Title: Danio rerio apooa MICOS complex subunit

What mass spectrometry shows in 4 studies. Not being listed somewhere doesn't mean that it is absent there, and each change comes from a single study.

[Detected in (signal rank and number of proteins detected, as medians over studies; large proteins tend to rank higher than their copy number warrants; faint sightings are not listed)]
• ventricle; no. 590 of 5000 (1 study)
• atrium; no. 840 of 5300 (1 study)
• PAC2 cells; no. 2300 of 6400 (1 study)
• sperm; no. 2500 of 4700 (1 study)
• larval trunk; no. 3400 of 5700 (1 study)